ZNF391 Zinc finger protein 391 in Homo sapiens

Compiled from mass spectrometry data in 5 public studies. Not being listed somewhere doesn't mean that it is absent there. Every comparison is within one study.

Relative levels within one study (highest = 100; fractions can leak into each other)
- MOLT-4 cells 100, P12-ICHIKAWA cells 90, SEM cells 76, DND-41 cells 73, down to SUP-B15 cells 5

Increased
- human HEK cells with inducible His-tagged SPG7; doxycycline-induced SPG7 E409Q vs uninduced (DMSO): 2.1x (n=5)
- early-stage non-small cell lung cancer tumours; large cell neuroendocrine carcinoma vs adenocarcinoma: 2.4x (n=10)

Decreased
- human naive pluripotent stem cells differentiated in 2D culture toward trophectoderm; 2% DMSO vs N2B27 medium without DMSO: 1.6x

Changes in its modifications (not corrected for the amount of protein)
- S83 phosphorylation (Q9UJN7): human MIA PaCa-2 pancreatic cancer cells; MRTX1257 (24 h) vs DMSO: 1.5x lower (n=4)